== Saccharomyces cerevisiae NAS2 (Probable 26S proteasome regulatory subunit p27) ==

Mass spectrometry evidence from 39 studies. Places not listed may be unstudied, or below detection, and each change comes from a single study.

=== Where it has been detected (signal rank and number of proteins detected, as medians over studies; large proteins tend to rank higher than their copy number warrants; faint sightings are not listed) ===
• meiotic cells | rank 1100 of 2600 (1 study)
• cultured cells | rank 1900 of 3800 (31 studies, middle half 1300 to 2400)

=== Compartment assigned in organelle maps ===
• cytosol | yeast cells

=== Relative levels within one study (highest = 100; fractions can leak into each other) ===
• fractions of cultured cells: 30 kDa filter retentate 100, 50 kDa filter retentate 15

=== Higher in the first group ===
• wild-type Saccharomyces cerevisiae cells grown in SCD medium; tunicamycin (4 h) vs untreated: 2.9-fold (n=4)
• wild-type Saccharomyces cerevisiae cells grown in SCD medium; tunicamycin (4 h) vs untreated, in rpn4 deletion cells: 2.1-fold (n=4)
• ymr1∆ inp53∆ mutant Saccharomyces cerevisiae cells; tryptophan-lacking vs tryptophan-containing medium, both in hydroxyurea: 6.3-fold (n=3)
• Saccharomyces cerevisiae cells; Hsf1 depletion with Msn2/Msn4 deletion vs wild type, at 37 °C for 60 min: quantified only in Mutant pellet 37C (n=3)
• diploid SK1 budding yeast cells; 10 h vs 0 h in sporulation medium: 1.8-fold (n=3)
• Saccharomyces cerevisiae BY4741 cells; 2 h glycerol at 37°C vs glucose, wild type: 1.7-fold (n=4)
• clarified lysate of Saccharomyces cerevisiae BY4742 cells from log-phase culture; desiccated and rehydrated soluble fraction vs total lysate: 1.7-fold (n=3)
• whole-cell homogenate of Saccharomyces cerevisiae (strain SSY122) cells grown in SCD medium; 8 mM DTT (2 h) vs untreated: 7.3-fold (n=3)
• whole-cell homogenate of Saccharomyces cerevisiae (strain SSY122) cells grown in SCD medium; 2 ug/ml tunicamycin (3 h) vs untreated: 7.8-fold (n=3)
• Saccharomyces cerevisiae cells; ethanol vs glucose as carbon source, wild type: 1.5-fold (n=4)
• haploid Saccharomyces cerevisiae cells grown in SCD medium; prior heat shock vs no heat shock, 1 h glucose starvation: 1.5-fold (n=4)